Syt10 Synaptotagmin-10, Mus musculus

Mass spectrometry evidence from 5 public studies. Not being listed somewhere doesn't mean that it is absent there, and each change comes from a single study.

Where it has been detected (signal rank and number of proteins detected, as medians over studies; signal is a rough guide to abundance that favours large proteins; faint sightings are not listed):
  hypothalamus — rank 4100 of 6600 (2 studies)
  retina — rank 4800 of 7300 (1 study)
  brain — rank 6000 of 9400 (1 study)
  striatum — rank 5800 of 8800 (1 study)